Title: Putative esterase PA1618 (PA1618) in Pseudomonas aeruginosa

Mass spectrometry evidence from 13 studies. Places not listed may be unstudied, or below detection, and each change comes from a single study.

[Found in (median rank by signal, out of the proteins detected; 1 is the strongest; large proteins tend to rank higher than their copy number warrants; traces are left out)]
• cultured cells (Pseudomonas aeruginosa with Pseudomonas phage WCHPA-P1): #440 of 3400 (1 study)
• cultured cells: #1100 of 2800 (11 studies, middle half 680 to 1300)
• cultured cells (Pseudomonas aeruginosa with Pseudomonas phage phiKZ): #1400 of 3000 (2 studies, 680 to 2100)
• intracellular in epithelial cells (Pseudomonas aeruginosa with Homo sapiens): #1700 of 4200 (1 study)

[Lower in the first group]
• Pseudomonas aeruginosa clinical isolate LESB58 grown in cation-adjusted Mueller-Hinton broth | carbenicillin (4 h) vs untreated 4 h control | 1.8x (n=4)
• Pseudomonas aeruginosa cultured in LB medium to early stationary phase | oxaborole-resistant mutant 5 vs wild type | 1.9x (n=4)
• Pseudomonas aeruginosa cultured in LB medium to early stationary phase | oxaborole-resistant mutant 7 vs wild type | 1.9x (n=4)
• Pseudomonas aeruginosa cultured in LB medium to early stationary phase | oxaborole-resistant mutant 10 vs wild type | 2.4x (n=4)
• Pseudomonas aeruginosa cultured in LB medium to early stationary phase | oxaborole-resistant mutant 11 vs wild type | 2.3x (n=4)